== Caenorhabditis elegans spp-17, SaPosin-like Protein family ==

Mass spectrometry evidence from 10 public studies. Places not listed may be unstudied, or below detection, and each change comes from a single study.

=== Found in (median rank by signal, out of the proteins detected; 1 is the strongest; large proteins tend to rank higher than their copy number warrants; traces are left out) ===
• whole body  no. 1300 of 5200 (2 studies, 400 to 2200)
• adult worm  no. 1000 of 2100 (1 study)
• whole organism  no. 1900 of 4100 (2 studies, 1500 to 2300)
• whole animal  no. 2100 of 4300 (1 study)
• young adult  no. 1800 of 3000 (2 studies, 460 to 3100)

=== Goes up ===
• whole adult Caenorhabditis elegans worms fed E. coli HT115 | tif-1A RNAi vs control RNAi at adult day 12 | quantified only in tif-1A day 12 (n=5)

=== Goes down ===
• single whole adult Caenorhabditis elegans worms | adult day 5 vs adult day 1 | 2.1-fold (n=11)
• single whole adult Caenorhabditis elegans worms | adult day 10 vs adult day 5 | quantified only in Day 5 (n=10)
• whole L1 larvae of Caenorhabditis elegans (wild type N2) | UV-B (60 mJ/cm2, 6 h) vs mock treatment | 1.6-fold (n=5)
• whole adult Caenorhabditis elegans worms fed E. coli HT115 | adult day 12 vs adult day 2, both control RNAi | quantified only in control day 2 (n=5)
• whole adult Caenorhabditis elegans worms at day 2 | ptl-1(ok621) knockout vs wild type | 2.1-fold (n=3)